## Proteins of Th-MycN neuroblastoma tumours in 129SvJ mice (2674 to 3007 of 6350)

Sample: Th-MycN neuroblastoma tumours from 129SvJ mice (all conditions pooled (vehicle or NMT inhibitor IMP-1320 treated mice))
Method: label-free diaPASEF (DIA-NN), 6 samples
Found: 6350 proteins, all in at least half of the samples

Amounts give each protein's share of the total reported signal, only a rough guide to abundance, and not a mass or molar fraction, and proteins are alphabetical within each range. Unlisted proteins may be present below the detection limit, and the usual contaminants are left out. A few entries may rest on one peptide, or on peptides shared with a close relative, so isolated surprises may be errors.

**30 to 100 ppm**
gene name	description
Abr	Active breakpoint cluster region-related protein
Actr8	Actin-related protein 8
Bccip	BRCA2 and CDKN1A-interacting protein
Chchd3	MICOS complex subunit Mic19
Chmp2b	Charged multivesicular body protein 2b
Cnn2	Calponin-2
Csf1r	Macrophage colony-stimulating factor 1 receptor
Cstf3	Cleavage stimulation factor subunit 3
Cul4b	Cullin-4B
Ddx54	ATP-dependent RNA helicase DDX54
Echdc2	Enoyl-CoA hydratase domain-containing protein 2, mitochondrial
Fsd1l	FSD1-like protein
Gfer	FAD-linked sulfhydryl oxidase ALR
Gid8	Glucose-induced degradation protein 8 homolog
Gne	Bifunctional UDP-N-acetylglucosamine 2-epimerase/N-acetylmannosamine kinase
Gosr1	Golgi SNAP receptor complex member 1
Hdhd5	Haloacid dehalogenase-like hydrolase domain-containing 5
Igf2r	Cation-independent mannose-6-phosphate receptor
Irf2bp1	Interferon regulatory factor 2-binding protein 1
Jund	Transcription factor JunD
Lima1	LIM domain and actin-binding protein 1
Lrrfip1	Leucine-rich repeat flightless-interacting protein 1
Mapkapk2	MAP kinase-activated protein kinase 2
Mapre2	Microtubule-associated protein RP/EB family member 2
Metap1	Methionine aminopeptidase 1
Morf4l1	Mortality factor 4-like protein 1
Morf4l2	Mortality factor 4-like protein 2
Mpp1	55 kDa erythrocyte membrane protein
Naa20	N-alpha-acetyltransferase 20
Naa40	N-alpha-acetyltransferase 40
Ncstn	Nicastrin
Ndrg1	Protein NDRG1
Ndufa12	NADH dehydrogenase [ubiquinone] 1 alpha subcomplex subunit 12
Necap1	Adaptin ear-binding coat-associated protein 1
Nme3	Nucleoside diphosphate kinase 3
Ovca2	Esterase OVCA2
Palld	Palladin
Pank4	4'-phosphopantetheine phosphatase
Pdcd6	Programmed cell death protein 6
Prkab1	5'-AMP-activated protein kinase subunit beta-1
Prkra	Interferon-inducible double-stranded RNA-dependent protein kinase activator A
Prmt6	Protein arginine N-methyltransferase 6
Prorsd1	Prolyl-tRNA synthetase associated domain-containing protein 1
Ptk2	Focal adhesion kinase 1
Qtrt2	Queuine tRNA-ribosyltransferase accessory subunit 2
Rbbp9	Serine hydrolase RBBP9
Rgn	Regucalcin
Rwdd1	RWD domain-containing protein 1
Sap30bp	SAP30-binding protein
Sec61a1	Protein transport protein Sec61 subunit alpha isoform 1
Sirpa	Tyrosine-protein phosphatase non-receptor type substrate 1
Slc35f6	Solute carrier family 35 member F6
Srrm1	Serine/arginine repetitive matrix protein 1
Terf2ip	Telomeric repeat-binding factor 2-interacting protein 1
Thoc5	THO complex subunit 5 homolog
Tmod3	Tropomodulin-3
Tsen54	tRNA-splicing endonuclease subunit Sen54
Unk	RING finger protein unkempt homolog
Usp19	Ubiquitin carboxyl-terminal hydrolase 19

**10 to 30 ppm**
symbol	protein name
Abhd14b	Putative protein-lysine deacylase ABHD14B
Acss2	Acetyl-coenzyme A synthetase, cytoplasmic
Acss3	Acyl-CoA synthetase short-chain family member 3, mitochondrial
Alkbh5	RNA demethylase ALKBH5
Amdhd2	N-acetylglucosamine-6-phosphate deacetylase
Amer2	APC membrane recruitment protein 2
Amph	Amphiphysin
Anapc4	Anaphase-promoting complex subunit 4
Ankfy1	Rabankyrin-5
Anxa3	Annexin A3
Ap3m1	AP-3 complex subunit mu-1
Apoc2	Apolipoprotein C-II
Arf2	ADP-ribosylation factor 2
Arhgap1	Rho GTPase-activating protein 1
Arhgap25	Rho GTPase-activating protein 25
Arrb1	Beta-arrestin-1
Ash2l	Set1/Ash2 histone methyltransferase complex subunit ASH2
Atpaf2	ATP synthase mitochondrial F1 complex assembly factor 2
Bag1	BAG family molecular chaperone regulator 1
Calb1	Calbindin
Cbr3	Carbonyl reductase [NADPH] 3
Cc2d1a	Coiled-coil and C2 domain-containing protein 1A
Ccdc25	Coiled-coil domain-containing protein 25
Ccdc88a	Girdin
Cd5l	CD5 antigen-like
Cd93	Complement component C1q receptor
Cdc16	Cell division cycle protein 16 homolog
Cdk2	Cyclin-dependent kinase 2
Cdkn2aip	CDKN2A-interacting protein
Celsr3	Cadherin EGF LAG seven-pass G-type receptor 3
Ces1	Liver carboxylesterase 1
Ces2c	Acylcarnitine hydrolase
Cfap418	Cilia- and flagella-associated protein 418
Chaf1b	Chromatin assembly factor 1 subunit B
Champ1	Chromosome alignment-maintaining phosphoprotein 1
Chchd2	Coiled-coil-helix-coiled-coil-helix domain-containing protein 2
Chlsn	Cholesin
Ckmt1	Creatine kinase U-type, mitochondrial
Cmpk2	UMP-CMP kinase 2, mitochondrial
Cmtr1	Cap-specific mRNA (nucleoside-2'-O-)-methyltransferase 1
Col6a1	Collagen alpha-1(VI) chain
Copg2	Coatomer subunit gamma-2
Cops7a	COP9 signalosome complex subunit 7a
Coq5	2-methoxy-6-polyprenyl-1,4-benzoquinol methylase, mitochondrial
Coq7	NADPH-dependent 3-demethoxyubiquinone 3-hydroxylase, mitochondrial
Cox6b1	Cytochrome c oxidase subunit 6B1
Cox7a2l	Cytochrome c oxidase subunit 7A2-like, mitochondrial
Cracd	Capping protein-inhibiting regulator of actin dynamics
Crlf3	Cytokine receptor-like factor 3
Crot	Peroxisomal carnitine O-octanoyltransferase
Cryl1	Lambda-crystallin homolog
Cstf1	Cleavage stimulation factor subunit 1
Cstf2t	Cleavage stimulation factor subunit 2 tau variant
Ctnnbip1	Beta-catenin-interacting protein 1
Ctnnbl1	Beta-catenin-like protein 1
Ctnnd1	Catenin delta-1
Cwf19l1	CWF19-like protein 1
Cyth3	Cytohesin-3
Dag1	Dystroglycan 1
Dbr1	Lariat debranching enzyme
Dcaf1	DDB1- and CUL4-associated factor 1
Dcaf5	DDB1- and CUL4-associated factor 5
Dctd	Deoxycytidylate deaminase
Dctn1	Dynactin subunit 1
Dcxr	L-xylulose reductase
Ddx41	Probable ATP-dependent RNA helicase DDX41
Dhdh	Trans-1,2-dihydrobenzene-1,2-diol dehydrogenase
Dhodh	Dihydroorotate dehydrogenase (quinone), mitochondrial
Dlk1	Protein delta homolog 1
Dnaaf10	Dynein axonemal assembly factor 10
Dnajc24	DnaJ homolog subfamily C member 24
Dock11	Dedicator of cytokinesis protein 11
Dph7	Diphthine methyltransferase
Eed	Polycomb protein EED
Eef1akmt1	EEF1A lysine methyltransferase 1
Eef2k	Eukaryotic elongation factor 2 kinase
Eif2b2	Translation initiation factor eIF2B subunit beta
Eif2b4	Translation initiation factor eIF2B subunit delta
Elp6	Elongator complex protein 6
Emg1	Ribosomal RNA small subunit methyltransferase NEP1
Entpd1	Ectonucleoside triphosphate diphosphohydrolase 1
Epb41l1	Band 4.1-like protein 1
Exosc1	Exosome complex component CSL4
Fam76b	Protein FAM76B
Farp1	FERM, ARHGEF and pleckstrin domain-containing protein 1
Fbln2	Fibulin-2
Fbln5	Fibulin-5
Fis1	Mitochondrial fission 1 protein
Fkbp8	Peptidyl-prolyl cis-trans isomerase FKBP8
Gale	UDP-glucose 4-epimerase
Gch1	GTP cyclohydrolase 1
Gkap1	G kinase-anchoring protein 1
Gmpr	GMP reductase 1
Gpatch11	G patch domain-containing protein 11
Gpsm1	G-protein-signaling modulator 1
Gsk3a	Glycogen synthase kinase-3 alpha
Gtf2b	Transcription initiation factor IIB
Gtf2f2	General transcription factor IIF subunit 2
H2-D1	H-2 class I histocompatibility antigen, D-B alpha chain
Hat1	Histone acetyltransferase type B catalytic subunit
Hdgfl2	Hepatoma-derived growth factor-related protein 2
Hdhd3	Haloacid dehalogenase-like hydrolase domain-containing protein 3
Hmox2	Heme oxygenase 2
Hpd	4-hydroxyphenylpyruvate dioxygenase
Hras	GTPase HRas
Hsd17b12	Very-long-chain 3-oxoacyl-CoA reductase
Hspa13	Heat shock 70 kDa protein 13
Hspbap1	HSPB1-associated protein 1
Iba57	Iron-sulfur cluster assembly factor IBA57, mitochondrial
Igfbpl1	Insulin-like growth factor-binding protein-like 1
Inmt	Indolethylamine N-methyltransferase
Ipo4	Importin-4
Ist1	IST1 homolog
Isy1	Pre-mRNA-splicing factor ISY1 homolog
Itgb2	Integrin beta-2
Itpk1	Inositol-tetrakisphosphate 1-kinase
Kcnab2	Voltage-gated potassium channel subunit beta-2
Kyat3	Kynurenine--oxoglutarate transaminase 3
Lcp2	Lymphocyte cytosolic protein 2
Letm1	Mitochondrial proton/calcium exchanger protein
Lgals3bp	Galectin-3-binding protein
Lig3	DNA ligase 3
Llgl1	Lethal(2) giant larvae protein homolog 1
Lrrfip2	Leucine-rich repeat flightless-interacting protein 2
Lsg1	Large subunit GTPase 1 homolog
Lztfl1	Leucine zipper transcription factor-like protein 1
Macf1	Microtubule-actin cross-linking factor 1, isoforms 1/2/3/4
Maoa	Amine oxidase [flavin-containing] A
Map1a	Microtubule-associated protein 1A
Mapk7	Mitogen-activated protein kinase 7
Mdp1	Magnesium-dependent phosphatase 1
Mepce	7SK snRNA methylphosphate capping enzyme
Mettl14	N(6)-adenosine-methyltransferase non-catalytic subunit METTL14
Mical1	[F-actin]-monooxygenase MICAL1
Mnat1	CDK-activating kinase assembly factor MAT1
Mpo	Myeloperoxidase
Mrpl13	Large ribosomal subunit protein uL13m
Mrpl14	Large ribosomal subunit protein uL14m
Mrpl43	Large ribosomal subunit protein mL43
Mrps11	Small ribosomal subunit protein uS11m
Mrps15	Small ribosomal subunit protein uS15m
Mrps18a	Large ribosomal subunit protein mL66
Mrps25	Small ribosomal subunit protein mS25
Mrps26	Small ribosomal subunit protein mS26
Mrps28	Small ribosomal subunit protein bS1m
Myot	Myotilin
Naa30	N-alpha-acetyltransferase 30
Nat2	Arylamine N-acetyltransferase 2
Ncan	Neurocan core protein
Ncaph	Condensin complex subunit 2
Ndufa5	NADH dehydrogenase [ubiquinone] 1 alpha subcomplex subunit 5
Ndufa8	NADH dehydrogenase [ubiquinone] 1 alpha subcomplex subunit 8
Ndufb11	NADH dehydrogenase [ubiquinone] 1 beta subcomplex subunit 11, mitochondrial
Ndufb6	NADH dehydrogenase [ubiquinone] 1 beta subcomplex subunit 6
Ndufb7	NADH dehydrogenase [ubiquinone] 1 beta subcomplex subunit 7
Ndufv3	NADH dehydrogenase [ubiquinone] flavoprotein 3, mitochondrial
Nfyc	Nuclear transcription factor Y subunit gamma
Ngp	Neutrophilic granule protein
Nmt2	Glycylpeptide N-tetradecanoyltransferase 2
Nnt	NAD(P) transhydrogenase, mitochondrial
Nopchap1	NOP protein chaperone 1
Nptx2	Neuronal pentraxin-2
Nrp2	Neuropilin-2
Ntan1	Protein N-terminal asparagine amidohydrolase
Nubp1	Cytosolic Fe-S cluster assembly factor NUBP1
Nudt14	Uridine diphosphate glucose pyrophosphatase NUDT14
Nudt2	Bis(5'-nucleosyl)-tetraphosphatase [asymmetrical]
Nup35	Nucleoporin NUP35
Nup58	Nucleoporin p58/p45
Nup88	Nuclear pore complex protein Nup88
Nxn	Nucleoredoxin
Orm2	Alpha-1-acid glycoprotein 2
Osbpl11	Oxysterol-binding protein-related protein 11
Oxsr1	Serine/threonine-protein kinase OSR1
P01786	Ig heavy chain V region MOPC 47A
Paip2	Polyadenylate-binding protein-interacting protein 2
Pam	Peptidyl-glycine alpha-amidating monooxygenase
Pam16	Mitochondrial import inner membrane translocase subunit TIM16
Pask	PAS domain-containing serine/threonine-protein kinase
Pawr	PRKC apoptosis WT1 regulator protein
Pcif1	mRNA (2'-O-methyladenosine-N(6)-)-methyltransferase
Pcolce	Procollagen C-endopeptidase enhancer 1
Pdp1	[Pyruvate dehydrogenase [acetyl-transferring]]-phosphatase 1, mitochondrial
Pex19	Peroxisomal biogenesis factor 19
Pglyrp2	N-acetylmuramoyl-L-alanine amidase
Pip5k1c	Phosphatidylinositol 4-phosphate 5-kinase type-1 gamma
Pithd1	PITH domain-containing protein 1
Plod2	Procollagen-lysine,2-oxoglutarate 5-dioxygenase 2
Plp2	Proteolipid protein 2
Pnn	Pinin
Poglut2	Protein O-glucosyltransferase 2
Pola1	DNA polymerase alpha catalytic subunit
Ppef2	Serine/threonine-protein phosphatase with EF-hands 2
Ppp1r10	Serine/threonine-protein phosphatase 1 regulatory subunit 10
Ppp1r14a	Protein phosphatase 1 regulatory subunit 14A
Ppp2r1b	Serine/threonine-protein phosphatase 2A 65 kDa regulatory subunit A beta isoform
Ppt2	Lysosomal thioesterase PPT2
Prkci	Protein kinase C iota type
Prmt9	Protein arginine N-methyltransferase 9
Prpf3	U4/U6 small nuclear ribonucleoprotein Prp3
Prrc1	Protein PRRC1
Prxl2b	Prostamide/prostaglandin F synthase
Ptgr3	Prostaglandin reductase-3
Ptpn12	Tyrosine-protein phosphatase non-receptor type 12
Ptprc	Receptor-type tyrosine-protein phosphatase C
Ptprf	Receptor-type tyrosine-protein phosphatase F
Purb	Transcriptional regulator protein Pur-beta
Q6PIU9	Uncharacterized protein FLJ45252 homolog
Q9CRW3	UPF0538 protein C2orf76 homolog
Qsox1	Sulfhydryl oxidase 1
Rab24	Ras-related protein Rab-24
Rab35	Ras-related protein Rab-35
Rab4b	Ras-related protein Rab-4B
Rabep1	Rab GTPase-binding effector protein 1
Rac2	Ras-related C3 botulinum toxin substrate 2
Ranbp9	Ran-binding protein 9
Rap2b	Ras-related protein Rap-2b
Rbm26	RNA-binding protein 26
Reps1	RalBP1-associated Eps domain-containing protein 1
Rfc5	Replication factor C subunit 5
Rgs10	Regulator of G-protein signaling 10
Riok2	Serine/threonine-protein kinase RIO2
Rpp38	Ribonuclease P protein subunit p38
Rps6ka3	Ribosomal protein S6 kinase alpha-3
Rtf2	Replication termination factor 2
Rufy3	Protein RUFY3
Rwdd4	RWD domain-containing protein 4
Sap18	Histone deacetylase complex subunit SAP18
Sdf4	45 kDa calcium-binding protein
Sec23ip	SEC23-interacting protein
Sepsecs	O-phosphoseryl-tRNA(Sec) selenium transferase
Septin10	Septin-10
Septin4	Septin-4
Setd3	Actin-histidine N-methyltransferase
Shfl	Shiftless antiviral inhibitor of ribosomal frameshifting protein homolog
Slx9	Ribosome biogenesis protein SLX9 homolog
Smad4	Mothers against decapentaplegic homolog 4
Smc6	Structural maintenance of chromosomes protein 6
Smpdl3b	Acid sphingomyelinase-like phosphodiesterase 3b
Sp1	Transcription factor Sp1
Sqstm1	Sequestosome-1
Ssr1	Translocon-associated protein subunit alpha
Surf4	Surfeit locus protein 4
Syngr1	Synaptogyrin-1
Synj1	Synaptojanin-1
Tcf12	Transcription factor 12
Tecr	Very-long-chain enoyl-CoA reductase
Thnsl1	Threonine synthase-like 1
Tmed4	Transmembrane emp24 domain-containing protein 4
Tmem33	Transmembrane protein 33
Tnpo1	Transportin-1
Tomm22	Mitochondrial import receptor subunit TOM22 homolog
Tor1aip2	Torsin-1A-interacting protein 2, isoform IFRG15
Tppp	Tubulin polymerization-promoting protein
Trim33	E3 ubiquitin-protein ligase TRIM33
Trim72	Tripartite motif-containing protein 72
Trmt2a	tRNA (uracil-5-)-methyltransferase homolog A
Tssc4	U5 small nuclear ribonucleoprotein TSSC4
Ttc9	Tetratricopeptide repeat protein 9A
U2surp	U2 snRNP-associated SURP motif-containing protein
Usp11	Ubiquitin carboxyl-terminal hydrolase 11
Vamp3	Vesicle-associated membrane protein 3
Vcpip1	Deubiquitinating protein VCPIP1
Vps28	Vacuolar protein sorting-associated protein 28 homolog
Washc2	WASH complex subunit 2
Wdr11	WD repeat-containing protein 11
Wdr26	WD repeat-containing protein 26
Wdr5	WD repeat-containing protein 5
Xrcc1	DNA repair protein XRCC1
Xrn1	5'-3' exoribonuclease 1
Yars2	Tyrosine--tRNA ligase, mitochondrial
Zc3h14	Zinc finger CCCH domain-containing protein 14
Zeb1	Zinc finger E-box-binding homeobox 1
Znf830	Zinc finger protein 830
Znrf2	E3 ubiquitin-protein ligase ZNRF2